**Cricetulus griseus I79_017657 (Sulfatase-modifying factor 2)**

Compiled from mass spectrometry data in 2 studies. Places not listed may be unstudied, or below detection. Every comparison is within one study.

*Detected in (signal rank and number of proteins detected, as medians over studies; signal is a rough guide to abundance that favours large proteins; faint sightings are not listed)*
CHO-K1GS cells [rank 1900 of 4700 (1 study)]
CHO-K1 cells [rank 2200 of 5000 (2 studies, 1800 to 2500)]

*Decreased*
stationary phase (168 h) vs exponential growth phase (96 h) — non-antibody-producing CHO-K1GS cells grown in shake-flask culture — 1.7× (n=4)